Title: 5567575 (N-myc downstream regulated) in Aedes aegypti

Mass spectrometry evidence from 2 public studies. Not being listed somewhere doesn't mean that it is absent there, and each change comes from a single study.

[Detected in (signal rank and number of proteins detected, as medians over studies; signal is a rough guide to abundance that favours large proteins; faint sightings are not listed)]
adult female: rank 200 of 450 (1 study)
larva: rank 370 of 860 (1 study)
testis (Aedes aegypti with Wolbachia pipientis): rank 970 of 2400 (1 study)

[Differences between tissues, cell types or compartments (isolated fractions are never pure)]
early embryo vs testis — Aedes aegypti — quantified only in testis (n=3)